**Polypeptide N-acetylgalactosaminyltransferase 17 (GALNT17) in Homo sapiens**

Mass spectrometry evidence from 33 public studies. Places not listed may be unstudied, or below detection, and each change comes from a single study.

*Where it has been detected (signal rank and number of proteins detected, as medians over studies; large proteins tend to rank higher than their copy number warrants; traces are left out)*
Purkinje cells — rank 1800 of 3400 (1 study)
iPSC-derived astrocytes (Homo sapiens with JC polyomavirus) — rank 2700 of 7600 (1 study)
dentate gyrus — rank 2200 of 4900 (1 study)
iPSC-derived astrocytes — rank 2500 of 6100 (2 studies, 2400 to 2500)
iPSC-derived neurons — rank 3200 of 7600 (2 studies, 870 to 5600)
left ventricle — rank 3500 of 6700 (2 studies, 3400 to 3600)
D283 Med cells — rank 4500 of 9600 (1 study)
prefrontal cortex — rank 4400 of 8500 (1 study)
anterior lens capsule — rank 3700 of 5500 (1 study)
iPSC-derived cardiomyocytes — rank 5600 of 11000 (1 study)
neural stem cells — rank 5000 of 8400 (2 studies, 3100 to 6800)
embryoid bodies — rank 5300 of 9500 (1 study)
induced pluripotent stem cells — rank 5000 of 8100 (5 studies, 4800 to 6500)
iPSC-derived neural cells — rank 5200 of 8300 (1 study)
HEK293 cells — rank 5300 of 7700 (1 study)
KCNR cells — rank 6000 of 8700 (1 study)

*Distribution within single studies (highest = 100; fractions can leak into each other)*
SK-BR-3 cells 100, LCC2 cells 20, HCC1954 cells 14, MCF7 cells 14, down to HCC70 cells 11

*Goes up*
cortical organoids (IDMA medium) vs undifferentiated iPSCs — 10-week cortical organoids differentiated from human induced pluripotent stem cells vs human induced pluripotent stem cells (UCLiOO017-A-1 line) — quantified only in IDMA organoid (n=3)
day 12 vs day 0 of neuronal differentiation — H9 human embryonic stem cells differentiating into induced neurons by NGN2 induction — 1.6-fold (n=2)
FAM134A/B/C, TEX264 and CCPG1 quintuple knockout vs wild type — day-12 induced neurons derived from human H9 embryonic stem cells — 1.4-fold (n=3)
ATG12 knockout vs wild type — day-12 induced neurons derived from human H9 embryonic stem cells — 1.4-fold (n=3)
day 40 neurons vs undifferentiated iPSCs — human iPSC-derived NGN2-induced glial-free excitatory neurons (igNeurons) differentiated from iPSCs — 4.9-fold (n=3)
ATG12 knockout vs wild type — human H9 embryonic stem cell-derived induced neurons at day 20 of differentiation — 1.5-fold (n=4)
JC polyomavirus infection (day 21) vs mock infection — small extracellular vesicles from the supernatant of human iPSC-derived astrocytes — 2-fold (n=4)
day 3 of neuronal differentiation vs undifferentiated iPSCs — human KOLF2.1J iPSCs differentiated into neurons in culture — 2.7-fold (n=5)
day 7 of neuronal differentiation vs undifferentiated iPSCs — human KOLF2.1J iPSCs differentiated into neurons in culture — 2.9-fold (n=5)
day 15 of differentiation vs day 0, wild type — human LUHMES cells differentiated towards neurons in culture — quantified only in WT day 15 (n=3)
day 18 vs day 0 of neuronal induction, 2D culture — human ReNcell neural stem cells differentiated into neurons — 1.9-fold (n=2)
day 8 vs day 0 of neuronal induction, 3D culture — human ReNcell neural stem cells differentiated into neurons — 3-fold (n=2)
day 18 vs day 0 of neuronal induction, 3D culture — human ReNcell neural stem cells differentiated into neurons — 2.3-fold (n=2)
1 µM L41 (72 h) vs untreated — human U251 glioblastoma cells — 1.9-fold (n=3)
10 µM L41 (72 h) vs untreated — human U251 glioblastoma cells — 2.6-fold (n=3)

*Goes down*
14 days of differentiation (PBS) vs undifferentiated — human neural stem cells differentiated in culture for 14 days vs human neural stem cells in culture — 2.1-fold (n=3)
induced hepatocytes vs iPSCs, both control — induced hepatocytes differentiated from human iPSCs in culture vs human induced pluripotent stem cells — quantified only in iPSC control (n=5)
Ngn2-induced neurons (18 days) vs hiPSCs — human hiPSC-derived Ngn2-induced neurons vs human hiPSCs — 9.5-fold (n=2)
day 1 vs day 0 of neuronal differentiation — H9 human embryonic stem cells differentiating into induced neurons by NGN2 induction — 2.3-fold (n=2)
day 2 vs day 0 of neuronal differentiation — H9 human embryonic stem cells differentiating into induced neurons by NGN2 induction — 3-fold (n=2)
day 4 vs day 0 of neuronal differentiation — H9 human embryonic stem cells differentiating into induced neurons by NGN2 induction — 3.8-fold (n=2)
day 6 vs day 0 of neuronal differentiation — H9 human embryonic stem cells differentiating into induced neurons by NGN2 induction — 2-fold (n=2)
iPSC-derived endothelial cells (day 21) vs undifferentiated iPSCs — human iPSC-derived endothelial cells vs human induced pluripotent stem cells — quantified only in iPSC (n=3)
day 21 of differentiation vs day 0 iPSCs — human Ff-I01 iPSCs differentiated into hepatocyte-like cells in 2D culture — 2.7-fold (n=3)
temozolomide for 21 days vs untreated — human U251 glioblastoma cells under continuous temozolomide treatment — 1.7-fold (n=5)